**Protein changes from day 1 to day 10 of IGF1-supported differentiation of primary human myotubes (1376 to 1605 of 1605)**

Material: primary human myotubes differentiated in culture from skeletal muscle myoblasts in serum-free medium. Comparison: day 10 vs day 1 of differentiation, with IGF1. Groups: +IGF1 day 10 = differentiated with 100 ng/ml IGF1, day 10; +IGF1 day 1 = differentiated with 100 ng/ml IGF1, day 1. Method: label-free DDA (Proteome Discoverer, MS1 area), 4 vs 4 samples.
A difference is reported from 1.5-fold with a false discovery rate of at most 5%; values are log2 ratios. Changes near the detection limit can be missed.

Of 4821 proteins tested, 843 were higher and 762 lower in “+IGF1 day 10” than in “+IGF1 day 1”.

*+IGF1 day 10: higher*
CLIP-associating protein 2 (CLASP2): +0.7, 4/4 agree; Basement membrane-specific heparan sulfate proteoglycan core protein (HSPG2): +0.7, 4/4 agree; UV excision repair protein RAD23 homolog B (RAD23B): +0.7, 4/4 agree; E3 ubiquitin-protein ligase RNF123 (RNF123): +0.7, 4/4 agree; Hydroxysteroid dehydrogenase-like protein 2 (HSDL2): +0.7, 4/4 agree; Diphthine methyl ester synthase (DPH5): +0.7, 4/4 agree; DNA-directed RNA polymerase I subunit RPA34 (POLR1G): +0.7, 4/4 agree; Dipeptidyl peptidase 3 (DPP3): +0.7, 4/4 agree; 26S proteasome non-ATPase regulatory subunit 4 (PSMD4): +0.7, 4/4 agree; Geranylgeranyl transferase type-2 subunit beta (RABGGTB): +0.7, 4/4 agree; Protein PML (PML): +0.7, 4/4 agree; ATP synthase F(0) complex subunit f, mitochondrial (ATP5MF): +0.7, 4/4 agree; Integrin alpha-4 (ITGA4): +0.7, 4/4 agree; COMM domain-containing protein 10 (COMMD10): +0.7, 4/4 agree; cAMP-dependent protein kinase catalytic subunit alpha (PRKACA): +0.7, 4/4 agree; Prefoldin subunit 1 (PFDN1): +0.7, 4/4 agree; Glutamine amidotransferase-like class 1 domain-containing protein 1 (GATD1): +0.7, 4/4 agree.
General vesicular transport factor p115 (USO1): +0.7, 4/4 agree; Very-long-chain 3-oxoacyl-CoA reductase (HSD17B12): +0.7, 4/4 agree; Putative protein FAM10A4 (ST13P4): +0.7, 4/4 agree; GDP-L-fucose synthase (GFUS): +0.7, 4/4 agree; Regulatory-associated protein of mTOR (RPTOR): +0.7, 4/4 agree; ATPase inhibitor, mitochondrial (ATP5IF1): +0.7, 4/4 agree; WD repeat-containing protein 37 (WDR37): +0.7, 4/4 agree; Double-stranded RNA-binding protein Staufen homolog 2 (STAU2): +0.7, 4/4 agree; ARF GTPase-activating protein GIT2 (GIT2): +0.7, 4/4 agree; Cytochrome c1, heme protein, mitochondrial (CYC1): +0.7, 4/4 agree; Sterol-4-alpha-carboxylate 3-dehydrogenase, decarboxylating (NSDHL): +0.7, 4/4 agree; Mitochondrial carnitine/acylcarnitine carrier protein (SLC25A20): +0.7, 4/4 agree; Cytochrome b-c1 complex subunit 9 (UQCR10): +0.7, 4/4 agree; Small ribosomal subunit protein uS3m (MRPS24): +0.7, 4/4 agree; Histone H1.0 (H1-0): +0.7, 4/4 agree; Translation initiation factor eIF2B subunit delta (EIF2B4): +0.7, 4/4 agree; Cytosolic purine 5'-nucleotidase (NT5C2): +0.7, 4/4 agree.
ATP synthase F(1) complex subunit beta, mitochondrial (ATP5F1B): +0.7, 4/4 agree; Dolichyl pyrophosphate Man9GlcNAc2 alpha-1,3-glucosyltransferase (ALG6): +0.7, 4/4 agree; Transcription factor BTF3 homolog 4 (BTF3L4): +0.7, 4/4 agree; Receptor expression-enhancing protein 5 (REEP5): +0.7, 4/4 agree; Protein sprouty homolog 2 (SPRY2): +0.7, 4/4 agree; Glycerol-3-phosphate phosphatase (PGP): +0.7, 4/4 agree; Cyclin-Y (CCNY): +0.7, 4/4 agree; Small ribosomal subunit protein bS21m (MRPS21): +0.7, 4/4 agree; ATP synthase mitochondrial F1 complex assembly factor 2 (ATPAF2): +0.7, 4/4 agree; Protein-L-isoaspartate(D-aspartate) O-methyltransferase (PCMT1): +0.7, 4/4 agree; Immunity-related GTPase family Q protein (IRGQ): +0.7, 4/4 agree; BLOC-1-related complex subunit 6 (BORCS6): +0.7, 4/4 agree; Heat shock protein HSP 90-beta (HSP90AB1): +0.7, 4/4 agree; RAB11-binding protein RELCH (RELCH): +0.7, 4/4 agree; Leucine-rich repeat-containing protein 47 (LRRC47): +0.7, 4/4 agree; Gamma-soluble NSF attachment protein (NAPG): +0.7, 4/4 agree; Catalase (CAT): +0.7, 4/4 agree.
26S proteasome regulatory subunit 6B (PSMC4): +0.7, 4/4 agree; Malate dehydrogenase, mitochondrial (MDH2): +0.7, 4/4 agree; ADP-ribosylation factor 5 (ARF5): +0.7, 4/4 agree; La-related protein 4B (LARP4B): +0.7, 4/4 agree; AP-3 complex subunit sigma-1 (AP3S1): +0.7, 4/4 agree; Peroxiredoxin-2 (PRDX2): +0.7, 4/4 agree; Rho guanine nucleotide exchange factor 7 (ARHGEF7): +0.7, 4/4 agree; ADP-ribose glycohydrolase MACROD1 (MACROD1): +0.7, 4/4 agree; Glutathione S-transferase Mu 3 (GSTM3): +0.7, 4/4 agree; Melanoma-associated antigen D2 (MAGED2): +0.7, 4/4 agree; NADH dehydrogenase [ubiquinone] iron-sulfur protein 3, mitochondrial (NDUFS3): +0.7, 4/4 agree; Translationally-controlled tumor protein (TPT1): +0.7, 4/4 agree; Non-selective voltage-gated ion channel VDAC2 (VDAC2): +0.7, 4/4 agree; Tripeptidyl-peptidase 1 (TPP1): +0.7, 4/4 agree; D-3-phosphoglycerate dehydrogenase (PHGDH): +0.7, 4/4 agree; Zinc finger E-box-binding homeobox 1 (ZEB1): +0.7, 4/4 agree; Isocitrate dehydrogenase [NAD] subunit gamma, mitochondrial (IDH3G): +0.7, 4/4 agree.
Cytochrome b-c1 complex subunit 2, mitochondrial (UQCRC2): +0.7, 4/4 agree; Cytochrome b-c1 complex subunit 1, mitochondrial (UQCRC1): +0.7, 4/4 agree; Clathrin light chain B (CLTB): +0.7, 4/4 agree; Protein odr-4 homolog (ODR4): +0.7, 4/4 agree; Oxaloacetate tautomerase FAHD1, mitochondrial (FAHD1): +0.7, 4/4 agree; Lys-63-specific deubiquitinase BRCC36 (BRCC3): +0.7, 4/4 agree; Uridine-cytidine kinase 2 (UCK2): +0.6, 4/4 agree; Actin-related protein 2/3 complex subunit 5-like protein (ARPC5L): +0.6, 4/4 agree; Actin-related protein 10 (ACTR10): +0.6, 4/4 agree; Carnitine O-acetyltransferase (CRAT): +0.6, 4/4 agree; Vesicle-associated membrane protein-associated protein B/C (VAPB): +0.6, 4/4 agree; Glucose-induced degradation protein 8 homolog (GID8): +0.6, 4/4 agree; ATP synthase F(1) complex subunit alpha, mitochondrial (ATP5F1A): +0.6, 4/4 agree; Myeloid-associated differentiation marker (MYADM): +0.6, 4/4 agree; Maleylacetoacetate isomerase (GSTZ1): +0.6, 4/4 agree; COP9 signalosome complex subunit 7a (COPS7A): +0.6, 4/4 agree; Carnitine O-palmitoyltransferase 2, mitochondrial (CPT2): +0.6, 4/4 agree.
Galectin-3 (LGALS3): +0.6, 4/4 agree; Dehydrogenase/reductase SDR family member 7 (DHRS7): +0.6, 4/4 agree; Vacuolar-sorting protein SNF8 (SNF8): +0.6, 4/4 agree; T-complex protein 1 subunit alpha (TCP1): +0.6, 4/4 agree; Branched-chain-amino-acid aminotransferase, mitochondrial (BCAT2): +0.6, 4/4 agree; Eukaryotic translation initiation factor 1 (EIF1): +0.6, 4/4 agree; Phosphorylase b kinase regulatory subunit beta (PHKB): +0.6, 4/4 agree; Pumilio homolog 3 (PUM3): +0.6, 4/4 agree; 26S proteasome non-ATPase regulatory subunit 9 (PSMD9): +0.6, 4/4 agree; AP-3 complex subunit delta-1 (AP3D1): +0.6, 4/4 agree; Haloacid dehalogenase-like hydrolase domain-containing 5 (HDHD5): +0.6, 4/4 agree; High affinity copper uptake protein 1 (SLC31A1): +0.6, 4/4 agree; Guanine nucleotide-exchange factor SEC12 (PREB): +0.6, 4/4 agree; 26S proteasome non-ATPase regulatory subunit 10 (PSMD10): +0.6, 4/4 agree; Large ribosomal subunit protein mL62 (MRPL58): +0.6, 4/4 agree; Nexilin (NEXN): +0.6, 4/4 agree; Isocitrate dehydrogenase [NADP] cytoplasmic (IDH1): +0.6, 4/4 agree.
Ubiquitin carboxyl-terminal hydrolase 24 (USP24): +0.6, 4/4 agree; Fatty acyl-CoA reductase 1 (FAR1): +0.6, 4/4 agree; Ubiquitin-like modifier-activating enzyme 5 (UBA5): +0.6, 4/4 agree; Endoplasmic reticulum chaperone BiP (HSPA5): +0.6, 4/4 agree; Fructose-2,6-bisphosphatase TIGAR (TIGAR): +0.6, 4/4 agree; Calcium-binding protein 39 (CAB39): +0.6, 4/4 agree; Cytochrome b-c1 complex subunit 7 (UQCRB): +0.6, 4/4 agree; cAMP-dependent protein kinase catalytic subunit beta (PRKACB): +0.6, 4/4 agree; Starch-binding domain-containing protein 1 (STBD1): +0.6, 4/4 agree; 17S U2 SnRNP complex component HTATSF1 (HTATSF1): +0.6, 4/4 agree; Propionyl-CoA carboxylase alpha chain, mitochondrial (PCCA): +0.6, 4/4 agree; T-complex protein 1 subunit epsilon (CCT5): +0.6, 4/4 agree; Retinol dehydrogenase 5 (RDH5): +0.6, 4/4 agree; Ester hydrolase C11orf54 (C11orf54): +0.6, 4/4 agree; Small ribosomal subunit protein uS14m (MRPS14): +0.6, 4/4 agree; Ras-associated and pleckstrin homology domains-containing protein 1 (RAPH1): +0.6, 4/4 agree; Elongation factor-like GTPase 1 (EFL1): +0.6, 4/4 agree.
Signal recognition particle receptor subunit beta (SRPRB): +0.6, 4/4 agree; Importin subunit alpha-5 (KPNA1): +0.6, 4/4 agree; T-cell immunomodulatory protein (ITFG1): +0.6, 4/4 agree; Serpin H1 (SERPINH1): +0.6, 4/4 agree; Ankyrin repeat domain-containing protein 62 (ANKRD62): +0.6, 4/4 agree; Fumarate hydratase, mitochondrial (FH): +0.6, 4/4 agree; Stress-70 protein, mitochondrial (HSPA9): +0.6, 4/4 agree; SUN domain-containing protein 1 (SUN1): +0.6, 4/4 agree; Adenosine kinase (ADK): +0.6, 4/4 agree; Ragulator complex protein LAMTOR3 (LAMTOR3): +0.6, 4/4 agree; Solute carrier family 12 member 4 (SLC12A4): +0.6, 4/4 agree; Serine/arginine-rich splicing factor 3 (SRSF3): +0.6, 4/4 agree; Voltage-gated monoatomic cation channel TMEM109 (TMEM109): +0.6, 4/4 agree; Delta-sarcoglycan (SGCD): +0.6, 4/4 agree; Brefeldin A-inhibited guanine nucleotide-exchange protein 1 (ARFGEF1): +0.6, 4/4 agree; Adenylosuccinate lyase (ADSL): +0.6, 4/4 agree; BAG family molecular chaperone regulator 1 (BAG1): +0.6, 4/4 agree.
Proteasome subunit alpha type-5 (PSMA5): +0.6, 4/4 agree; Glycine amidinotransferase, mitochondrial (GATM): +0.6, 4/4 agree; Mannose-1-phosphate guanylyltransferase catalytic subunit beta (GMPPB): +0.6, 4/4 agree; Uracil phosphoribosyltransferase homolog (UPRT): +0.6, 4/4 agree; Rab GTPase-binding effector protein 1 (RABEP1): +0.6, 4/4 agree; Nuclear protein localization protein 4 homolog (NPLOC4): +0.6, 4/4 agree; Secernin-3 (SCRN3): +0.6, 4/4 agree; Dihydropteridine reductase (QDPR): +0.6, 4/4 agree; Electrogenic aspartate/glutamate antiporter SLC25A12, mitochondrial (SLC25A12): +0.6, 4/4 agree.

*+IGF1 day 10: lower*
Axin interactor, dorsalization-associated protein (AIDA): -0.7, 4/4 agree; Ribosomal protein uL30-like (RPL7L1): -0.7, 4/4 agree; Cleavage and polyadenylation specificity factor subunit 4 (CPSF4): -0.7, 4/4 agree; Ribosome-releasing factor 2, mitochondrial (GFM2): -0.7, 4/4 agree; Protein BUD31 homolog (BUD31): -0.7, 4/4 agree; YTH domain-containing family protein 2 (YTHDF2): -0.7, 4/4 agree; Peptidyl-prolyl cis-trans isomerase-like 4 (PPIL4): -0.7, 4/4 agree; Bifunctional UDP-N-acetylglucosamine 2-epimerase/N-acetylmannosamine kinase (GNE): -0.7, 4/4 agree; Phosphorylated adapter RNA export protein (PHAX): -0.7, 4/4 agree; TBC1 domain family member 5 (TBC1D5): -0.7, 4/4 agree; Histone H1.4 (H1-4): -0.7, 4/4 agree; Pleckstrin homology domain-containing family M member 2 (PLEKHM2): -0.7, 4/4 agree; E3 ubiquitin-protein ligase RING1 (RING1): -0.7, 4/4 agree; Sorting nexin-9 (SNX9): -0.7, 4/4 agree; Prostamide/prostaglandin F synthase (PRXL2B): -0.7, 4/4 agree; RNA polymerase II-associated protein 3 (RPAP3): -0.7, 4/4 agree.
Procollagen galactosyltransferase 2 (COLGALT2): -0.6, 4/4 agree; DNA-directed RNA polymerases I, II, and III subunit RPABC5 (POLR2L): -0.6, 4/4 agree; Negative elongation factor E (NELFE): -0.6, 4/4 agree; Amino acid transporter heavy chain SLC3A2 (SLC3A2): -0.6, 4/4 agree; TGF-beta-activated kinase 1 and MAP3K7-binding protein 1 (TAB1): -0.6, 4/4 agree; DAZ-associated protein 1 (DAZAP1): -0.6, 4/4 agree; Nuclear pore complex protein Nup155 (NUP155): -0.6, 4/4 agree; 1,4-alpha-glucan-branching enzyme (GBE1): -0.6, 4/4 agree; Maspardin (SPG21): -0.6, 4/4 agree; Zinc finger FYVE domain-containing protein 16 (ZFYVE16): -0.6, 4/4 agree; Synaptosomal-associated protein 23 (SNAP23): -0.6, 4/4 agree; Cullin-7 (CUL7): -0.6, 4/4 agree; U5 small nuclear ribonucleoprotein 40 kDa protein (SNRNP40): -0.6, 4/4 agree; Schlafen family member 5 (SLFN5): -0.6, 4/4 agree; Charged multivesicular body protein 7 (CHMP7): -0.6, 4/4 agree; Trafficking protein particle complex subunit 3 (TRAPPC3): -0.6, 4/4 agree.
Synaptosomal-associated protein 29 (SNAP29): -0.6, 4/4 agree; Decorin (DCN): -0.6, 4/4 agree; Protein MANBAL (MANBAL): -0.6, 4/4 agree; Dimethyladenosine transferase (DIMT1): -0.6, 4/4 agree; Active breakpoint cluster region-related protein (ABR): -0.6, 4/4 agree; Gasdermin-E (GSDME): -0.6, 4/4 agree; Arf-GAP with GTPase, ANK repeat and PH domain-containing protein 3 (AGAP3): -0.6, 4/4 agree; mRNA export factor RAE1 (RAE1): -0.6, 4/4 agree; Cytosolic acyl coenzyme A thioester hydrolase (ACOT7): -0.6, 4/4 agree; Chitinase domain-containing protein 1 (CHID1): -0.6, 4/4 agree; Signal transducer and activator of transcription 2 (STAT2): -0.6, 4/4 agree; eIF-2-alpha kinase GCN2 (EIF2AK4): -0.6, 4/4 agree; Probable rRNA-processing protein EBP2 (EBNA1BP2): -0.6, 4/4 agree; Rab-like protein 6 (RABL6): -0.6, 4/4 agree; PCI domain-containing protein 2 (PCID2): -0.6, 4/4 agree; Armadillo repeat-containing protein 10 (ARMC10): -0.6, 4/4 agree.
Peroxisomal acyl-coenzyme A oxidase 3 (ACOX3): -0.6, 4/4 agree; Motile sperm domain-containing protein 2 (MOSPD2): -0.6, 4/4 agree; Neurofilament medium polypeptide (NEFM): -0.6, 4/4 agree; U3 small nucleolar RNA-interacting protein 2 (RRP9): -0.6, 4/4 agree; Zinc finger CCCH domain-containing protein 4 (ZC3H4): -0.6, 4/4 agree; CTP synthase 1 (CTPS1): -0.6, 4/4 agree; SWI/SNF-related matrix-associated actin-dependent regulator of chromatin subfamily A member 1 (SMARCA1): -0.6, 4/4 agree; Cytoskeleton-associated protein 4 (CKAP4): -0.6, 4/4 agree; Disks large homolog 1 (DLG1): -0.6, 4/4 agree; Importin subunit alpha-7 (KPNA6): -0.6, 4/4 agree; AP-2 complex subunit mu (AP2M1): -0.6, 4/4 agree; Condensin complex subunit 1 (NCAPD2): -0.6, 4/4 agree; PDZ and LIM domain protein 7 (PDLIM7): -0.6, 4/4 agree; Tropomyosin alpha-4 chain (TPM4): -0.6, 4/4 agree; Heterogeneous nuclear ribonucleoprotein A0 (HNRNPA0): -0.6, 4/4 agree; Conserved oligomeric Golgi complex subunit 8 (COG8): -0.6, 4/4 agree.
Nuclear cap-binding protein subunit 1 (NCBP1): -0.6, 4/4 agree; Acetyl-coenzyme A transporter 1 (SLC33A1): -0.6, 4/4 agree; GPN-loop GTPase 1 (GPN1): -0.6, 4/4 agree; CD82 antigen (CD82): -0.6, 4/4 agree; Far upstream element-binding protein 2 (KHSRP): -0.6, 4/4 agree; Ras GTPase-activating protein 1 (RASA1): -0.6, 4/4 agree; FAS-associated death domain protein (FADD): -0.6, 4/4 agree; 14-3-3 protein eta (YWHAH): -0.6, 4/4 agree; Caprin-1 (CAPRIN1): -0.6, 4/4 agree; NLR family member X1 (NLRX1): -0.6, 4/4 agree; Glycosyltransferase 8 domain-containing protein 1 (GLT8D1): -0.6, 4/4 agree; Cdc42-interacting protein 4 (TRIP10): -0.6, 4/4 agree; Methylthioribose-1-phosphate isomerase (MRI1): -0.6, 4/4 agree; Acyl-CoA:lysophosphatidylglycerol acyltransferase 1 (LPGAT1): -0.6, 4/4 agree; Lysozyme C (LYZ): -0.6, 4/4 agree; Histone deacetylase 2 (HDAC2): -0.6, 4/4 agree.
Oxygen-dependent coproporphyrinogen-III oxidase, mitochondrial (CPOX): -0.6, 4/4 agree; Polycystin-2 (PKD2): -0.6, 4/4 agree; Monocarboxylate transporter 8 (SLC16A2): -0.6, 4/4 agree; Nectin-2 (NECTIN2): -0.6, 4/4 agree; CD59 glycoprotein (CD59): -0.6, 4/4 agree.